**UBE2G2, Ubiquitin conjugating enzyme E2 G2 in Chlorocebus sabaeus**

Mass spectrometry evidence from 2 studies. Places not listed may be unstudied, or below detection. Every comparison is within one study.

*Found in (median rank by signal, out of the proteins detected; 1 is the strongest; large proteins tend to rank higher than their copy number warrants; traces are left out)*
- COS-7 cells	#3300 of 7900 (1 study)
- Vero E6 cells	#4200 of 6100 (1 study)
- Vero E6 cells (Chlorocebus sabaeus with Severe acute respiratory syndrome coronavirus 2)	#4300 of 6100 (1 study)